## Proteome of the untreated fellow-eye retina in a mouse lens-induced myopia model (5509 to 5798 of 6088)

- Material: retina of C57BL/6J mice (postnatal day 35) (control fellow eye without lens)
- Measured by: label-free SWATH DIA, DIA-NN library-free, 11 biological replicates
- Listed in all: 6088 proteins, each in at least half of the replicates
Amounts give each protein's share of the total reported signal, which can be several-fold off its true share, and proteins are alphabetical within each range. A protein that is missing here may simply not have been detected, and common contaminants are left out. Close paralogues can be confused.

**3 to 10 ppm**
gene	protein
Aagab	Alpha- and gamma-adaptin-binding protein p34
Aatf	Protein AATF
Abhd8	Protein ABHD8
Actn2	Alpha-actinin-2
Adam9	Disintegrin and metalloproteinase domain-containing protein 9
Adck5	Uncharacterized aarF domain-containing protein kinase 5
Adcy1	Adenylate cyclase type 1
Agpat4	1-acyl-sn-glycerol-3-phosphate acyltransferase delta
Akap1	A-kinase anchor protein 1, mitochondrial
Aldh1b1	Aldehyde dehydrogenase X, mitochondrial
Aldh1l2	Mitochondrial 10-formyltetrahydrofolate dehydrogenase
Alg3	Dol-P-Man:Man(5)GlcNAc(2)-PP-Dol alpha-1,3-mannosyltransferase
Ankrd44	Serine/threonine-protein phosphatase 6 regulatory ankyrin repeat subunit B
Ankrd54	Ankyrin repeat domain-containing protein 54
Apbb1	Amyloid beta precursor protein binding family B member 1
Arhgef10l	Rho guanine nucleotide exchange factor 10-like protein
Arl6ip1	ADP-ribosylation factor-like protein 6-interacting protein 1
Astn1	Astrotactin-1
Atg9a	Autophagy-related protein 9A
Bag4	BAG family molecular chaperone regulator 4
Baiap2	BAR/IMD domain-containing adapter protein 2
Banf1	Barrier-to-autointegration factor
Banp	Protein BANP
Bap1	Ubiquitin carboxyl-terminal hydrolase BAP1
Bckdhb	2-oxoisovalerate dehydrogenase subunit beta, mitochondrial
Bfar	Bifunctional apoptosis regulator
Bicd2	Protein bicaudal D homolog 2
Birc2	Baculoviral IAP repeat-containing protein 2
Cacna1a	Voltage-dependent P/Q-type calcium channel subunit alpha-1A
Cav2	Caveolin-2
Cbll1	E3 ubiquitin-protein ligase Hakai
Cbx4	E3 SUMO-protein ligase CBX4
Cbx7	Chromobox protein homolog 7
Cc2d1b	Coiled-coil and C2 domain-containing protein 1B
Ccdc28b	Coiled-coil domain-containing protein 28B
Cep43	Centrosomal protein 43
Cgn	Cingulin
Cgnl1	Cingulin-like protein 1
Chgb	Secretogranin-1
Chrnb2	Neuronal acetylcholine receptor subunit beta-2
Ciao3	Cytosolic iron-sulfur assembly component 3
Cln8	Protein CLN8
Cmip	C-Maf-inducing protein
Commd7	COMM domain-containing protein 7
Coq5	2-methoxy-6-polyprenyl-1,4-benzoquinol methylase, mitochondrial
Coq9	Ubiquinone biosynthesis protein COQ9, mitochondrial
Cpd	Carboxypeptidase D
Cpeb4	Cytoplasmic polyadenylation element-binding protein 4
Cpne9	Copine-9
Crtac1	Cartilage acidic protein 1
Cspg4	Chondroitin sulfate proteoglycan 4
Cstpp1	Centriolar satellite-associated tubulin polyglutamylase complex regulator 1
Cuedc1	CUE domain-containing protein 1
Cwf19l2	CWF19-like protein 2
Cyp27a1	Sterol 26-hydroxylase, mitochondrial
Cyth2	Cytohesin-2
D3Ertd751e	UPF0462 protein C4orf33 homolog
Daglb	Diacylglycerol lipase-beta
Dcc	Netrin receptor DCC
Dda1	DET1- and DDB1-associated protein 1
Ddr1	Epithelial discoidin domain-containing receptor 1
Ddx20	Probable ATP-dependent RNA helicase DDX20
Ddx59	Probable ATP-dependent RNA helicase DDX59
Decr2	Peroxisomal 2,4-dienoyl-CoA reductase [(3E)-enoyl-CoA-producing]
Dffb	DNA fragmentation factor subunit beta
Dhx32	Putative pre-mRNA-splicing factor ATP-dependent RNA helicase DHX32
Dhx34	Probable ATP-dependent RNA helicase DHX34
Dnajb14	DnaJ homolog subfamily B member 14
Dnajc28	DnaJ homolog subfamily C member 28
Dnttip1	Deoxynucleotidyltransferase terminal-interacting protein 1
Dolk	Dolichol kinase
Dusp26	Dual specificity protein phosphatase 26
E2f4	Transcription factor E2F4
Ears2	Nondiscriminating glutamyl-tRNA synthetase EARS2, mitochondrial
Eef1akmt1	EEF1A lysine methyltransferase 1
Eif4enif1	Eukaryotic translation initiation factor 4E transporter
Elovl2	Very long chain fatty acid elongase 2
Ermn	Ermin
Ero1b	ERO1-like protein beta
Ess2	Splicing factor ESS-2 homolog
Evi5	Ecotropic viral integration site 5 protein
Exoc6	Exocyst complex component 6
Fabp12	Fatty acid-binding protein 12
Fam131b	Protein FAM131B
Fam171a2	Protein FAM171A2
Far1	Fatty acyl-CoA reductase 1
Fbln1	Fibulin-1
Fbxo10	F-box only protein 10
Fcho2	F-BAR domain only protein 2
Fhip1b	FHF complex subunit HOOK-interacting protein 1B
Fig4	Polyphosphoinositide phosphatase
Flrt2	Leucine-rich repeat transmembrane protein FLRT2
Flrt3	Leucine-rich repeat transmembrane protein FLRT3
Foxo3	Forkhead box protein O3
Frmd3	FERM domain-containing protein 3
Frrs1l	DOMON domain-containing protein FRRS1L
Fut8	Alpha-(1,6)-fucosyltransferase
Fxn	Frataxin, mitochondrial
Fzd5	Frizzled-5
Gabarap	Gamma-aminobutyric acid receptor-associated protein
Galc	Galactocerebrosidase
Galnt13	Polypeptide N-acetylgalactosaminyltransferase 13
Galnt7	N-acetylgalactosaminyltransferase 7
Gbp2	Guanylate-binding protein 2
Ggact	Gamma-glutamylaminecyclotransferase
Gigyf1	GRB10-interacting GYF protein 1
Gigyf2	GRB10-interacting GYF protein 2
Gle1	mRNA export factor GLE1
Glrx2	Glutaredoxin-2, mitochondrial
Golm2	Protein GOLM2
Gpc4	Glypican-4
Gpx3	Glutathione peroxidase 3
Gramd1a	Protein Aster-A
Gtf2h1	General transcription factor IIH subunit 1
Gtf2ird1	General transcription factor II-I repeat domain-containing protein 1
Hace1	E3 ubiquitin-protein ligase HACE1
Hacl1	2-hydroxyacyl-CoA lyase 1
Ica1	Islet cell autoantigen 1
Ift56	Intraflagellar transport protein 56
Ift88	Intraflagellar transport protein 88 homolog
Igsf3	Immunoglobulin superfamily member 3
Ikbkb	Inhibitor of nuclear factor kappa-B kinase subunit beta
Inpp5k	Inositol polyphosphate 5-phosphatase K
Jmjd8	JmjC domain-containing protein 8
Kank2	KN motif and ankyrin repeat domain-containing protein 2
Kansl3	KAT8 regulatory NSL complex subunit 3
Katnip	Katanin-interacting protein
Kcna6	Potassium voltage-gated channel subfamily A member 6
Kcnab1	Voltage-gated potassium channel subunit beta-1
Kdm5a	Lysine-specific demethylase 5A
Klhl22	Kelch-like protein 22
Kmt2a	Histone-lysine N-methyltransferase 2A
Krit1	Krev interaction trapped protein 1
Lhx3	LIM/homeobox protein Lhx3
Lias	Lipoyl synthase, mitochondrial
Lipt2	Octanoyl-[acyl-carrier-protein]:protein N-octanoyltransferase LIPT2, mitochondrial
Lmtk2	Serine/threonine-protein kinase LMTK2
Lmtk3	Serine/threonine-protein kinase LMTK3
Lrch3	DISP complex protein LRCH3
Lrrc8c	Volume-regulated anion channel subunit LRRC8C
Lysmd2	LysM and putative peptidoglycan-binding domain-containing protein 2
Lyst	Lysosomal-trafficking regulator
Mad2l1bp	MAD2L1-binding protein
Mark4	MAP/microtubule affinity-regulating kinase 4
Med1	Mediator of RNA polymerase II transcription subunit 1
Med14	Mediator of RNA polymerase II transcription subunit 14
Med23	Mediator of RNA polymerase II transcription subunit 23
Med25	Mediator of RNA polymerase II transcription subunit 25
Med4	Mediator of RNA polymerase II transcription subunit 4
Mical3	[F-actin]-monooxygenase MICAL3
Micall1	MICAL-like protein 1
Mmaa	Methylmalonic aciduria type A homolog, mitochondrial
Mocs2	Molybdopterin synthase catalytic subunit
Morc3	MORC family CW-type zinc finger protein 3
Mreg	Melanoregulin
Mrpl10	Large ribosomal subunit protein uL10m
Mtm1	Myotubularin
Mtr	Methionine synthase
Mttp	Microsomal triglyceride transfer protein large subunit
Mycbp2	E3 ubiquitin-protein ligase MYCBP2
Myo9a	Unconventional myosin-IXa
Myrip	Rab effector MyRIP
Ncoa6	Nuclear receptor coactivator 6
Nf2	Merlin
Ngdn	Neuroguidin
Nifk	MKI67 FHA domain-interacting nucleolar phosphoprotein
Nkapl	NKAP-like protein
Nkrf	NF-kappa-B-repressing factor
Nmd3	60S ribosomal export protein NMD3
Nr2f2	COUP transcription factor 2
Nsd3	Histone-lysine N-methyltransferase NSD3
Ntpcr	Cancer-related nucleoside-triphosphatase homolog
Nubp2	Cytosolic Fe-S cluster assembly factor NUBP2
Olfm3	Noelin-3
Pabir1	P2R1A-PPP2R2A-interacting phosphatase regulator 1
Pak4	Serine/threonine-protein kinase PAK 4
Parp2	Poly [ADP-ribose] polymerase 2
Pdcd11	Protein RRP5 homolog
Pde2a	cGMP-dependent 3',5'-cyclic phosphodiesterase
Pdp1	[Pyruvate dehydrogenase [acetyl-transferring]]-phosphatase 1, mitochondrial
Pex6	Peroxisomal ATPase PEX6
Pex7	Peroxisomal targeting signal 2 receptor
Pgghg	Protein-glucosylgalactosylhydroxylysine glucosidase
Pgpep1	Pyroglutamyl-peptidase 1
Phactr4	Phosphatase and actin regulator 4
Phf10	PHD finger protein 10
Phlpp1	PH domain leucine-rich repeat-containing protein phosphatase 1
Phlpp2	PH domain leucine-rich repeat-containing protein phosphatase 2
Pikfyve	1-phosphatidylinositol 3-phosphate 5-kinase
Plbd2	Putative phospholipase B-like 2
Pls1	Plastin-1
Poglut1	Protein O-glucosyltransferase 1
Pomt2	Protein O-mannosyl-transferase 2
Pou2f1	POU domain, class 2, transcription factor 1
Ppp1r2	Protein phosphatase inhibitor 2
Ppp1r3f	Protein phosphatase 1 regulatory subunit 3F
Ppp6r1	Serine/threonine-protein phosphatase 6 regulatory subunit 1
Prelid3a	PRELI domain containing protein 3A
Prr14	Proline-rich protein 14
Ptpn9	Tyrosine-protein phosphatase non-receptor type 9
Pwp1	Periodic tryptophan protein 1 homolog
Pxn	Paxillin
Q8BGC1	UPF0489 protein C5orf22 homolog
Rab38	Ras-related protein Rab-38
Raf1	RAF proto-oncogene serine/threonine-protein kinase
Ralgps2	Ras-specific guanine nucleotide-releasing factor RalGPS2
Rbck1	RanBP-type and C3HC4-type zinc finger-containing protein 1
Rbm38	RNA-binding protein 38
Rbm45	RNA-binding protein 45
Rbpj	Recombining binding protein suppressor of hairless
Reck	Reversion-inducing cysteine-rich protein with Kazal motifs
Reps2	RalBP1-associated Eps domain-containing protein 2
Rftn2	Raftlin-2
Rfx5	DNA-binding protein Rfx5
Rfxap	Regulatory factor X-associated protein
Riok3	Serine/threonine-protein kinase RIO3
Riox2	Ribosomal oxygenase 2
rp9	Retinitis pigmentosa 9 protein homolog
Rpp25	Ribonuclease P protein subunit p25
Rrp8	Ribosomal RNA-processing protein 8
Rybp	RING1 and YY1-binding protein
Sdk1	Protein sidekick-1
Sema4b	Semaphorin-4B
Sfxn2	Sideroflexin-2
Sgf29	SAGA-associated factor 29
Sgsm1	Small G protein signaling modulator 1
Sil1	Nucleotide exchange factor SIL1
Sirt1	NAD-dependent protein deacetylase sirtuin-1
Sirt4	NAD-dependent protein lipoamidase sirtuin-4, mitochondrial
Slc25a36	Solute carrier family 25 member 36
Slc30a3	Probable proton-coupled zinc antiporter SLC30A3
Slc6a20b/Slc6a20a	Sodium- and chloride-dependent transporter XTRP3B
Smarcd3	SWI/SNF-related matrix-associated actin-dependent regulator of chromatin subfamily D member 3
Snap23	Synaptosomal-associated protein 23
Snap29	Synaptosomal-associated protein 29
Snupn	Snurportin-1
Snx18	Sorting nexin-18
Snx19	Sorting nexin-19
Snx25	Sorting nexin-25
Spg21	Maspardin
Srr	Serine racemase
Srxn1	Sulfiredoxin-1
Stk11ip	Serine/threonine-protein kinase 11-interacting protein
Stk32c	Serine/threonine-protein kinase 32C
Taf5l	TAF5-like RNA polymerase II p300/CBP-associated factor-associated factor 65 kDa subunit 5L
Tax1bp3	Tax1-binding protein 3
Tbc1d5	TBC1 domain family member 5
Tbc1d8	TBC1 domain family member 8
Tcaf2	TRPM8 channel-associated factor 2
Tcp11l2	T-complex protein 11-like protein 2
Tctn3	Tectonic-3
Tdp1	Tyrosyl-DNA phosphodiesterase 1
Tdrd3	Tudor domain-containing protein 3
Tenm2	Teneurin-2
Tfb1m	Dimethyladenosine transferase 1, mitochondrial
Thumpd3	tRNA (guanine(6)-N(2))-methyltransferase THUMP3
Tmem143	Transmembrane protein 143
Tmem175	Endosomal/lysosomal proton channel TMEM175
Tmtc3	Protein O-mannosyl-transferase TMTC3
Tnfaip8	Tumor necrosis factor alpha-induced protein 8
Tor2a	Torsin-2A
Tpgs1	Tubulin polyglutamylase complex subunit 1
Trappc14	Trafficking protein particle complex subunit 14
Trim36	E3 ubiquitin-protein ligase Trim36
Tsc1	Hamartin
Tspan9	Tetraspanin-9
Ttyh2	Protein tweety homolog 2
Tut1	Speckle targeted PIP5K1A-regulated poly(A) polymerase
Ubash3b	Ubiquitin-associated and SH3 domain-containing protein B
Usp25	Ubiquitin carboxyl-terminal hydrolase 25
Usp30	Ubiquitin carboxyl-terminal hydrolase 30
Utp11	Probable U3 small nucleolar RNA-associated protein 11
Utp14a	U3 small nucleolar RNA-associated protein 14 homolog A
Utp4	U3 small nucleolar RNA-associated protein 4 homolog
Uvrag	UV radiation resistance-associated protein
Vav3	Guanine nucleotide exchange factor VAV3
Yrdc	Threonylcarbamoyl-AMP synthase
Ythdc2	3'-5' RNA helicase YTHDC2
Zcchc17	Zinc finger CCHC domain-containing protein 17
Zdhhc3	Palmitoyltransferase ZDHHC3
Zfand2b	AN1-type zinc finger protein 2B
Zfp292	Zinc finger protein 292
Zfyve27	Protrudin
Zhx2	Zinc fingers and homeoboxes protein 2
Zmat4	Zinc finger matrin-type protein 4
Znf579	Zinc finger protein 579
Znf598	E3 ubiquitin-protein ligase ZNF598
Znf771	Zinc finger protein 771
Znf830	Zinc finger protein 830
Znf865	Zinc finger protein 865